## N-Succinyl-phenylalanine

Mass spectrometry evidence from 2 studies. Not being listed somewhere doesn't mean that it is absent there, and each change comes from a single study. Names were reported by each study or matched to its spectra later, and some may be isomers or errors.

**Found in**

  cecum (Mus musculus with Escherichia coli) — 1 study
  cecum (Mus musculus) — 1 study
  stomach contents (Mus musculus) — 1 study
  proximal small intestine contents (Mus musculus) — 1 study
  mid small intestine contents (Mus musculus) — 1 study
  distal small intestine contents (Mus musculus) — 1 study
  cecal contents (Mus musculus) — 1 study
  colon contents (Mus musculus) — 1 study